**Effect of iron restriction on the culture supernatant proteome of Corynebacterium diphtheriae**

Toxigenic Corynebacterium diphtheriae strain 1737 was grown in defined medium either with 40 µM ferric chloride or with the chelator EDDHA plus ferric chloride, which restricts the iron available to the cells. The secreted and released proteins in the culture supernatant were then compared. Under iron limitation the repressor DtxR releases the diphtheria toxin gene and genes for iron and heme uptake.

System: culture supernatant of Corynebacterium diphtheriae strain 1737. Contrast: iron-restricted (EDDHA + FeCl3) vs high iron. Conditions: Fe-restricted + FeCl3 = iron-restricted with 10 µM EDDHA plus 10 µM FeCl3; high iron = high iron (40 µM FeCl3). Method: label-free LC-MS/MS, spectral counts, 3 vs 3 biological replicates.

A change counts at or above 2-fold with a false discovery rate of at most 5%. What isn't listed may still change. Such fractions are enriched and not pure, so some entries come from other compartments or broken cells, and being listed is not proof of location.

Of 795 proteins tested, 9 were higher and 1 lower in “Fe-restricted + FeCl3” than in “high iron”.

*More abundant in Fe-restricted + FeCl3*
  tox Diphtheria toxin; 21×
  ChtC Putative membrane protein; 20×
  DIP0582 Putative iron transport system binding (Secreted) protein; 17×
  irp6A Ferrisiderophore receptor Irp6A; 8.6×
  DIP0274 Putative mutase; 5×

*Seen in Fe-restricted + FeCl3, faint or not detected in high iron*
  hmuT Iron-related transport system receptor protein; 3/3 replicates
  ChtA Putative membrane protein; 3/3 replicates
  DIP0238 Putative surface-anchored fimbrial subunit; 3/3 replicates
  nrdF2 Ribonucleoside-diphosphate reductase; 3/3 replicates

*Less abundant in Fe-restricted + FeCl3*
  DIP1866 Ferritin; 3.6×

Diphtheria toxin rises strongly under iron restriction, together with the heme-binding proteins ChtA and ChtC, the heme receptor HmuT, the siderophore receptor Irp6A and an iron-binding transport protein. The iron-storage protein ferritin falls. This is the expected response to iron limitation.